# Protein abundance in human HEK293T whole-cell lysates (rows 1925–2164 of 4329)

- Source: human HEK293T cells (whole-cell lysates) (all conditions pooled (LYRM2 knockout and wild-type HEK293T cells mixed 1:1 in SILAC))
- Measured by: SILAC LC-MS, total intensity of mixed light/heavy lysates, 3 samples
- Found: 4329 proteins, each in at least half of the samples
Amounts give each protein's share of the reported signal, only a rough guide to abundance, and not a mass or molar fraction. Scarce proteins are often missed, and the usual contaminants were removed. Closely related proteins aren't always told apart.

rank	gene	protein name	share (ppm)
1925	CUL2	Cullin-2	57
1926	ZC3H18	Zinc finger CCCH domain-containing protein 18	57
1927	WAPL	Wings apart-like protein homolog	57
1928	ARHGEF2	Rho guanine nucleotide exchange factor 2	57
1929	TRA2B	Transformer-2 protein homolog beta	57
1930	VPS45	Vacuolar protein sorting-associated protein 45	57
1931	PBDC1	Protein PBDC1	57
1932	VPS4B	Vacuolar protein sorting-associated protein 4B	57
1933	NDUFA10	NADH dehydrogenase [ubiquinone] 1 alpha subcomplex subunit 10, mitochondrial	56
1934	MRPL38	Large ribosomal subunit protein mL38	56
1935	CHCHD4	Mitochondrial intermembrane space import and assembly protein 40	56
1936	TSPAN6	Tetraspanin-6	56
1937	GYG1	Glycogenin-1	56
1938	PPM1F	Protein phosphatase 1F	56
1939	WDR26	WD repeat-containing protein 26	56
1940	TXLNG	Gamma-taxilin	56
1941	ZRANB2	Zinc finger Ran-binding domain-containing protein 2	56
1942	PPP1R7	Protein phosphatase 1 regulatory subunit 7	56
1943	NOL9	Polynucleotide 5'-hydroxyl-kinase NOL9	56
1944	YY1/ZFP42	Transcriptional repressor protein YY1	56
1945	NPTN	Neuroplastin	56
1946	RNF126	E3 ubiquitin-protein ligase RNF126	56
1947	CCDC86	Coiled-coil domain-containing protein 86	55
1948	GINS2	DNA replication complex GINS protein PSF2	55
1949	DEGS1	Sphingolipid delta(4)-desaturase DES1	55
1950	COMMD9	COMM domain-containing protein 9	55
1951	MEPCE	7SK snRNA methylphosphate capping enzyme	55
1952	DDX10	Probable ATP-dependent RNA helicase DDX10	55
1953	OSBPL11	Oxysterol-binding protein-related protein 11	55
1954	FAT3	Protocadherin Fat 3	55
1955	SCARB2	Lysosome membrane protein 2	55
1956	NAGK	N-acetyl-D-glucosamine kinase	55
1957	EXOSC9	Exosome complex component RRP45	55
1958	GATAD2B	Transcriptional repressor p66-beta	55
1959	SMAD5/SMAD1	Mothers against decapentaplegic homolog 5	55
1960	XPO7	Exportin-7	55
1961	MRPS18B	Small ribosomal subunit protein mS40	55
1962	NDUFB9	NADH dehydrogenase [ubiquinone] 1 beta subcomplex subunit 9	55
1963	MAPK3	Mitogen-activated protein kinase 3	55
1964	STX5	Syntaxin-5	55
1965	ALDH16A1	Aldehyde dehydrogenase family 16 member A1	55
1966	CA8	Carbonic anhydrase-related protein	55
1967	PIH1D1	PIH1 domain-containing protein 1	54
1968	PTPA	Serine/threonine-protein phosphatase 2A activator	54
1969	ARFIP1	Arfaptin-1	54
1970	USP11	Ubiquitin carboxyl-terminal hydrolase 11	54
1971	EPS15	Epidermal growth factor receptor substrate 15	54
1972	FAR1	Fatty acyl-CoA reductase 1	54
1973	BCAT1	Branched-chain-amino-acid aminotransferase, cytosolic	54
1974	CCDC97	Coiled-coil domain-containing protein 97	54
1975	DHX16	Pre-mRNA-splicing factor ATP-dependent RNA helicase DHX16	54
1976	OSBPL8	Oxysterol-binding protein-related protein 8	54
1977	SUCLA2	Succinate--CoA ligase [ADP-forming] subunit beta, mitochondrial	54
1978	LYPLA2	Acyl-protein thioesterase 2	54
1979	SEC24D	Protein transport protein Sec24D	53
1980	PM20D2	Xaa-Arg dipeptidase	53
1981	TOMM22	Mitochondrial import receptor subunit TOM22 homolog	53
1982	CCS	Copper chaperone for superoxide dismutase	53
1983	NUP37	Nucleoporin Nup37	53
1984	ATP6V1C1	V-type proton ATPase subunit C 1	53
1985	LYRM7	Complex III assembly factor LYRM7	53
1986	PIR	Pirin	53
1987	PUS1	Pseudouridylate synthase 1 homolog	53
1988	NOSIP	Nitric oxide synthase-interacting protein	53
1989	SQSTM1	Sequestosome-1	53
1990	GNL1	Guanine nucleotide-binding protein-like 1	53
1991	THYN1	Thymocyte nuclear protein 1	53
1992	DDX52	Probable ATP-dependent RNA helicase DDX52	53
1993	DR1	Protein Dr1	53
1994	CHAMP1	Chromosome alignment-maintaining phosphoprotein 1	53
1995	UBLCP1	Ubiquitin-like domain-containing CTD phosphatase 1	53
1996	NOL7	U3 small nucleolar RNA-associated protein NOL7	53
1997	TEX10	Testis-expressed protein 10	53
1998	CBR3	Carbonyl reductase [NADPH] 3	53
1999	SMARCC2	SWI/SNF complex subunit SMARCC2	52
2000	PDLIM7	PDZ and LIM domain protein 7	52
2001	ATP2B1	Plasma membrane calcium-transporting ATPase 1	52
2002	NDUFS5	NADH dehydrogenase [ubiquinone] iron-sulfur protein 5	52
2003	GOLGA3	Golgin subfamily A member 3	52
2004	PC	Pyruvate carboxylase, mitochondrial	52
2005	ANXA4	Annexin A4	52
2006	GLYR1	Cytokine-like nuclear factor N-PAC	52
2007	TBC1D13	TBC1 domain family member 13	52
2008	TP53BP1	TP53-binding protein 1	52
2009	ECHDC1	Ethylmalonyl-CoA decarboxylase	52
2010	AMPD2	AMP deaminase 2	52
2011	TRMT1L	tRNA (guanine(27)-N(2))-dimethyltransferase	52
2012	ZNF503	Zinc finger protein 503	52
2013	ADPRS	ADP-ribosylhydrolase ARH3	52
2014	MRE11	Double-strand break repair protein MRE11	51
2015	POLR1B	DNA-directed RNA polymerase I subunit RPA2	51
2016	CKAP2	Cytoskeleton-associated protein 2	51
2017	KDM3B	Lysine-specific demethylase 3B	51
2018	NHP2	H/ACA ribonucleoprotein complex subunit 2	51
2019	BLM	RecQ-like DNA helicase BLM	51
2020	NDUFAF2	NADH dehydrogenase [ubiquinone] 1 alpha subcomplex assembly factor 2	51
2021	RPP30	Ribonuclease P protein subunit p30	51
2022	EIF1AX/EIF1AY	Eukaryotic translation initiation factor 1A, X-chromosomal	51
2023	GMPPA	Mannose-1-phosphate guanylyltransferase regulatory subunit alpha	51
2024	DPYSL4	Dihydropyrimidinase-related protein 4	51
2025	PIP4K2C	Phosphatidylinositol 5-phosphate 4-kinase type-2 gamma	51
2026	TMEM214	Transmembrane protein 214	51
2027	SYAP1	Synapse-associated protein 1	51
2028	UFM1	Ubiquitin-fold modifier 1	51
2029	GPATCH4	G patch domain-containing protein 4	51
2030	SCYL2	SCY1-like protein 2	50
2031	PPT1	Palmitoyl-protein thioesterase 1	50
2032	EIF2D	Eukaryotic translation initiation factor 2D	50
2033	SEC31A	Protein transport protein Sec31A	50
2034	QRICH1	Transcriptional regulator QRICH1	50
2035	BRAT1	Integrator complex assembly factor BRAT1	50
2036	SLC25A22	Mitochondrial glutamate carrier 1	50
2037	EXOSC5	Exosome complex component RRP46	50
2038	RBM15	RNA-binding protein 15	50
2039	CHP1	Calcineurin B homologous protein 1	50
2040	ABCB7	Iron-sulfur clusters transporter ABCB7, mitochondrial	50
2041	NOP9	Nucleolar protein 9	50
2042	PRPF38A	Pre-mRNA-splicing factor 38A	50
2043	PRKRA	Interferon-inducible double-stranded RNA-dependent protein kinase activator A	50
2044	PPP5C	Serine/threonine-protein phosphatase 5	50
2045	LRBA	Lipopolysaccharide-responsive and beige-like anchor protein	50
2046	PBRM1	Protein polybromo-1	50
2047	AP2A2	AP-2 complex subunit alpha-2	50
2048	PHAX	Phosphorylated adapter RNA export protein	50
2049	ASPH	Aspartyl/asparaginyl beta-hydroxylase	50
2050	NUP88	Nuclear pore complex protein Nup88	50
2051	HS1BP3	HCLS1-binding protein 3	50
2052	LIMA1	LIM domain and actin-binding protein 1	49
2053	PFN2	Profilin-2	49
2054	DAG1	Dystroglycan 1	49
2055	NDUFB8	NADH dehydrogenase [ubiquinone] 1 beta subcomplex subunit 8, mitochondrial	49
2056	NFU1	NFU1 iron-sulfur cluster scaffold homolog, mitochondrial	49
2057	UBE2A	Ubiquitin-conjugating enzyme E2 A	49
2058	NEK7	Serine/threonine-protein kinase Nek7	49
2059	FLOT2	Flotillin-2	49
2060	PPM1B	Protein phosphatase 1B	49
2061	NDUFS7	NADH dehydrogenase [ubiquinone] iron-sulfur protein 7, mitochondrial	49
2062	MSI2	RNA-binding protein Musashi homolog 2	49
2063	COASY	Bifunctional coenzyme A synthase	49
2064	MACROD1	ADP-ribose glycohydrolase MACROD1	49
2065	EIF2B3	Translation initiation factor eIF2B subunit gamma	49
2066	TACC3	Transforming acidic coiled-coil-containing protein 3	49
2067	NIT1	Deaminated glutathione amidase	49
2068	MRPL47	Large ribosomal subunit protein uL29m	49
2069	ANAPC7	Anaphase-promoting complex subunit 7	49
2070	POLR1D	DNA-directed RNA polymerases I and III subunit RPAC2	49
2071	CFDP1	Craniofacial development protein 1	49
2072	TMEM205	Transmembrane protein 205	49
2073	LSM8	U6 snRNA-associated Sm-like protein LSm8	49
2074	LZTFL1	Leucine zipper transcription factor-like protein 1	49
2075	ARIH1	E3 ubiquitin-protein ligase ARIH1	48
2076	HLA-C	HLA class I histocompatibility antigen, C alpha chain	48
2077	RCL1	RNA 3'-terminal phosphate cyclase-like protein	48
2078	SEC61B	Protein transport protein Sec61 subunit beta	48
2079	CIAO2B	Cytosolic iron-sulfur assembly component 2B	48
2080	PPP2R5D	Serine/threonine-protein phosphatase 2A 56 kDa regulatory subunit delta isoform	48
2081	ASCC3	Activating signal cointegrator 1 complex subunit 3	48
2082	TOLLIP	Toll-interacting protein	48
2083	BID	BH3-interacting domain death agonist	48
2084	NOL6	Nucleolar protein 6	48
2085	NEFL	Neurofilament light polypeptide	48
2086	SDF4	45 kDa calcium-binding protein	48
2087	SRCAP	Helicase SRCAP	48
2088	SWAP70	Switch-associated protein 70	48
2089	YAP1	Transcriptional coactivator YAP1	48
2090	MED14	Mediator of RNA polymerase II transcription subunit 14	47
2091	ALDH6A1	Methylmalonate-semialdehyde/malonate-semialdehyde dehydrogenase [acylating], mitochondrial	47
2092	ESF1	ESF1 homolog	47
2093	MTOR	Serine/threonine-protein kinase mTOR	47
2094	GTF3C5	General transcription factor 3C polypeptide 5	47
2095	CLPX	ATP-dependent clpX-like chaperone, mitochondrial	47
2096	SLC4A1AP	Kanadaptin	47
2097	NUCB1	Nucleobindin-1	47
2098	TAB1	TGF-beta-activated kinase 1 and MAP3K7-binding protein 1	47
2099	HAUS6	HAUS augmin-like complex subunit 6	47
2100	CTSB	Cathepsin B	47
2101	NDUFB4	NADH dehydrogenase [ubiquinone] 1 beta subcomplex subunit 4	47
2102	CMIP	C-Maf-inducing protein	47
2103	CNP	2',3'-cyclic-nucleotide 3'-phosphodiesterase	47
2104	HACL1	2-hydroxyacyl-CoA lyase 1	47
2105	FAM120A	Constitutive coactivator of PPAR-gamma-like protein 1	47
2106	NSA2	Ribosome biogenesis protein NSA2 homolog	47
2107	FKBP8	Peptidyl-prolyl cis-trans isomerase FKBP8	47
2108	DIMT1	Dimethyladenosine transferase	47
2109	ALDH3A2	Aldehyde dehydrogenase family 3 member A2	46
2110	CLTB	Clathrin light chain B	46
2111	ZC3H4	Zinc finger CCCH domain-containing protein 4	46
2112	CEPT1	Choline/ethanolaminephosphotransferase 1	46
2113	CRNKL1	Crooked neck-like protein 1	46
2114	SMAP1	Stromal membrane-associated protein 1	46
2115	CSNK1E	Casein kinase I isoform epsilon	46
2116	UBA5	Ubiquitin-like modifier-activating enzyme 5	46
2117	GAA	Lysosomal alpha-glucosidase	46
2118	PRIM1	DNA primase small subunit	46
2119	CDC40	Pre-mRNA-processing factor 17	46
2120	FAH	Fumarylacetoacetase	46
2121	SSU72	RNA polymerase II subunit A C-terminal domain phosphatase SSU72	46
2122	SLX9	Ribosome biogenesis protein SLX9 homolog	46
2123	SLTM	SAFB-like transcription modulator	46
2124	HPF1	Histone PARylation factor 1	46
2125	RAB8A	Ras-related protein Rab-8A	46
2126	PIGS	GPI-anchor transamidase component PIGS	46
2127	RRP7A	Ribosomal RNA-processing protein 7 homolog A	46
2128	PPP3CA	Protein phosphatase 3 catalytic subunit alpha	46
2129	ERGIC1	Endoplasmic reticulum-Golgi intermediate compartment protein 1	46
2130	ZC3HAV1L	Zinc finger CCCH-type antiviral protein 1-like	46
2131	DDX49	Probable ATP-dependent RNA helicase DDX49	46
2132	STXBP3	Syntaxin-binding protein 3	46
2133	TRMT61A	tRNA (adenine(58)-N(1))-methyltransferase catalytic subunit TRMT61A	45
2134	FIP1L1	Pre-mRNA 3'-end-processing factor FIP1	45
2135	EIF2B5	Translation initiation factor eIF2B subunit epsilon	45
2136	MAP7D3	MAP7 domain-containing protein 3	45
2137	NISCH	Nischarin	45
2138	TRAPPC3	Trafficking protein particle complex subunit 3	45
2139	RTCA	RNA 3'-terminal phosphate cyclase	45
2140	ILKAP	Integrin-linked kinase-associated serine/threonine phosphatase 2C	45
2141	GGH	Gamma-glutamyl hydrolase	45
2142	DHX38	Pre-mRNA-splicing factor ATP-dependent RNA helicase PRP16	45
2143	STRBP	Spermatid perinuclear RNA-binding protein	45
2144	RBM27	RNA-binding protein 27	45
2145	CHUK	Inhibitor of nuclear factor kappa-B kinase subunit alpha	45
2146	RNASEH2B	Ribonuclease H2 subunit B	44
2147	UGP2	UTP--glucose-1-phosphate uridylyltransferase	44
2148	ROCK1	Rho-associated protein kinase 1	44
2149	GNAI3	Guanine nucleotide-binding protein G(i) subunit alpha-3	44
2150	SLC25A12	Electrogenic aspartate/glutamate antiporter SLC25A12, mitochondrial	44
2151	DVL2	Segment polarity protein dishevelled homolog DVL-2	44
2152	PIGT	GPI-anchor transamidase component PIGT	44
2153	SOX9	Transcription factor SOX-9	44
2154	WDR46	WD repeat-containing protein 46	44
2155	CCDC6	Coiled-coil domain-containing protein 6	44
2156	LIG1	DNA ligase 1	44
2157	NOL11	Nucleolar protein 11	44
2158	PRKCI	Protein kinase C iota type	44
2159	RAB3GAP2	Rab3 GTPase-activating protein non-catalytic subunit	44
2160	DLG1	Disks large homolog 1	44
2161	NOP53	Ribosome biogenesis protein NOP53	44
2162	ATP6AP1	V-type proton ATPase subunit S1	44
2163	MRPL50	Large ribosomal subunit protein mL50	44
2164	RELA	Transcription factor p65	44